# glpK1, Glycerol kinase 1, Pseudomonas aeruginosa

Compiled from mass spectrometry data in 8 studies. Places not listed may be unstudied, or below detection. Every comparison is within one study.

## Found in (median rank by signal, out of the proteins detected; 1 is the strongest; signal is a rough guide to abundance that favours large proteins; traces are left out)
• cultured cells (Pseudomonas aeruginosa with Pseudomonas phage WCHPA-P1)	rank 740 of 3400 (1 study)
• cultured cells (Pseudomonas aeruginosa with Pseudomonas phage phiKZ)	rank 760 of 3000 (2 studies, 660 to 850)
• cultured cells	rank 1300 of 3500 (6 studies, 820 to 2500)